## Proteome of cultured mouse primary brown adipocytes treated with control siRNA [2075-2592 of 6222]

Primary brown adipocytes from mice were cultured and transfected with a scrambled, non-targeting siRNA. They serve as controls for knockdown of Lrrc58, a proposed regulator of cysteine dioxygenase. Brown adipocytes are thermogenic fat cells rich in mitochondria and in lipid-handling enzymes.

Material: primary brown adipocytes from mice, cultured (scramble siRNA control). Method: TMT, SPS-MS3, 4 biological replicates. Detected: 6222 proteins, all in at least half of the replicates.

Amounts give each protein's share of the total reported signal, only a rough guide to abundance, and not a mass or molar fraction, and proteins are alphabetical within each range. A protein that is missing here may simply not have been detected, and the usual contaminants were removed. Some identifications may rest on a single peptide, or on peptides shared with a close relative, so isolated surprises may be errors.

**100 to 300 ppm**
Abca1; Abhd14b; Abhd6; Acad12; Acat2; Acp1; Acsl5; Actl6a; Acy3; Add3; Adi1; Adissp; Adrm1; Afdn; Akap8.
Aldh3a2; Aldh3b2; Alg1; Alg5; Alyref; Angptl4; Ankfy1; Ankhd1; Ankzf1; Anxa11; Anxa3; Anxa7; Ap3m1; Ap3s1; App.
Aprt; Arfgap2; Arid1a; Arl1; Arl6ip4; Armc6; Armcx3; Arsb; Ash2l; Asrgl1; Ate1; Atg9a; Atp2a3; Atp2b1; Atp5mf.
Atp5mj; Bag2; Bag5; Baz2a; Bcl2l13; Bcs1l; Bicd2; Bles03; Bod1l; Bola1; Bop1; Bpnt2; Brd2; Brd4; Btaf1.
Bysl; Bzw2; Calcoco1; Camsap2; Card19; Cars2; Casp3; Cc2d1b; Ccdc25; Ccnt1; Ccny; Ccs; Cdc123; Cdc42; Cdkn2aip.
Cdkn2c; Cfdp1; Chm; Chp1; Ciapin1; Cidec; Clic1; Cltb; Cmas; Cnot10; Cnot9; Coa3; Coasy; Cog4; Col1a2.
Col5a1; Commd3; Commd5; Cops6; Cotl1; Cox6b1; Cpeb4; Cpox; Cpsf2; Cr1l; Creld2; Crip2; Crtap; Csnk1a1; Csnk2a2.
Csrp1; Cstf2t; Ctnnb1; Ctsz; Cttnbp2nl; Cwc15; Cwf19l1; Cyb5b; Cyp20a1; Czib; Dbn1; Dbnl; Dcxr; Ddo; Ddx10.
Ddx18; Ddx19a; Dennd10; Dennd1a; Des; Dhps; Dip2b; Dis3l2; Dnaaf5; Dnaaf9; Dnajb12; Dnajc10; Dnajc15; Dnajc8; Dnpep.
Dock4; Dock5; Dph6; Dpm1; Dpysl3; Ebna1bp2; Edem3; Eif1ax; Eif2ak2; Eif2b1; Eif2b5; Eif4e; Elavl1; Eloa; Elp3.
Eml3; Eml4; Ensa; Epb41l3; Epg5; Eral1; Ergic3; F11r; Fars2; Fastkd1; Fastkd2; Fastkd5; Fcsk; Fdps; Fer.
Fndc3b; Focad; Galc; Galk2; Gatb; Gbp2; Gcdh; Gemin4; Gnb1; Gng12; Gnl3; Gnpda1; Golga2; Golim4; Gosr1.
Gpkow; Gpt; Gpt2; Gripap1; Gsr; Gsta4; Gtf2b; Gypc; H2-D1; Hax1; Hdhd2; Heatr6; Helz2; Hexb; Hint2.
Hmga1; Hmga2; Hnrnpdl; Hnrnpr; Hpcal1; Hpdl; Hspb8; Ifi204; Impa2; Impdh1; Ints3; Ints7; Irgq; Itpk1; Ivns1abp.
Jak1; Kbtbd11; Kdm1a; Khdrbs1; Kif2a; Kif3b; Kpna3; Kti12; L3hypdh; Lamtor2; Las1l; Lgals12; Lig3; Lima1; Lipa.
Lman2l; Lmbrd2; Loxl2; Lrrc57; Ltbp3; Luzp1; Lyar; Lzic; Man2b1; Map1a; Mapda; Mat2b; Mbnl2; Mcm3ap; Metap1d.
Mib1; Mindy3; Mogs; Mrc2; Mrpl13; Mrpl17; Mrpl2; Mrpl40; Mrpl43; Mrpl44; Mrpl46; Mrpl50; Mrpl54; Mrpl58; Mrps16.
Mrps18b; Mrps26; Mrrf; Msto1; Mtco1; Mterf3; Mtres1; Mttp; Mtus1; Mvk; Mycbp2; Myg1; Myh14; Naa10; Naa16.
Nagk; Nans; Ncbp3; Ndrg1; Ndrg3; Ndufa5; Ndufaf5; Ndufb5; Ndufb6; Ndufb9; Ndufs4; Ndufs7; Nelfa; Nelfb; Nfkb1.
Ngly1; Nid2; Nifk; Nit1; Nlrx1; Nmnat1; Nmt2; Noa1; Npr3; Nt5c2; Nt5c3b; Nudt19; Numb; Nup188; Osbpl1a.
Osgep; Otud4; Otud6b; Pabpn1; Paf1; Pald1; Paox; Pbrm1; Pbxip1; Pcid2; Pcyox1l; Pdcd10; Pdk4; Pdlim1; Pdpk1.
Pecr; Pelo; Pepd; Pex11b; Pex16; Pfdn5; Pgm3; Phka2; Pik3r4; Pip4k2c; Pkn2; Plbd1; Plcb1; Plekhm2; Plpbp.
Plxna2; Pnpo; Poglut2; Ppat; Ppie; Ppp1r10; Ppp1r9b; Ppp2r2a; Ppp2r5c; Ppp2r5d; Ppp3ca; Prelp; Prkag1; Prkar1a; Prkcd.
Prkce; Prkrip1; Prp4k; Prpf3; Prpf38b; Prrc1; Prxl2b; Psap; Psma2; Psmb2; Psmb3; Pspc1; Ptbp1; Ptgr2; Ptk2.
Ptpmt1; Ptpn1; Ptpn12; Ptpn9; Ptrh2; Purb; Pus1; Pus10; Pxn; Pycr1; Pym1; Rab11fip5; Rab21; Rab24; Rabl6.
Rad23a; Rala; Ralgapb; Raly; Ranbp1; Rasa3; Rb1cc1; Rbm28; Relch; Riok3; Rmdn1; Rnf14; Rpap3; Rpl15; Rpl18.
Rpl22; Rpl36a; Rpl9; Rplp2; Rraga; Rrp1; Rsu1; Sap18; Sar1a; Sbno1; Sec62; Septin11; Serpine1; Sf1; Sf3a2.
Sfxn3; Shc1; Sil1; Slc25a15; Slc25a19; Slc25a24; Slc25a26; Slc25a35; Slc36a2; Slc4a4; Smg1; Snap23; Snap29; Snrk; Snrnp40.
Snx1; Snx12; Snx3; Snx5; Sod3; Sos1; Spag7; Spats2; Spcs2; Spg11; Spryd4; Srsf11; Srsf9; Sstr3; Stag2.
Stam; Stam2; Stard7; Stk38l; Sun2; Supt16h; Svep1; Tacc1; Tamm41; Tapbpl; Tarbp2; Tbcel; Thada; Thoc1; Thoc2.
Thoc5; Thoc7; Tial1; Tigar; Tiprl; Tmcc3; Tmed4; Tmem11; Tmem135; Tmem214; Tmem33; Tmf1; Tmod3; Tnfaip8; Tollip.
Tom1l2; Tomm22; Tomm5; Tor1aip1; Tor1aip2; Tor1b; Tpm3; Tpmt; Trappc3; Trappc4; Trim32; Trip10; Trip4; Trmt10c; Tsn.
Tstd3; Ttc1; Tubgcp3; Uba3; Ubap1; Ube2h; Ube2k; Ube2l3; Ube2m; Ube2v1; Ube2z; Ubl4a; Ubr2; Ugt1a7; Uqcc1.
Uqcc2; Uros; Usp10; Usp16; Usp39; Vcan; Vcpip1; Vipas39; Vps16; Vps41; Vps45; Vps50; Washc4; Wdr33; Wdr70.
Wfs1; Xab2; Xrcc6; Yars2; Zc3h18; Zdhhc13; Zranb2; Zw10.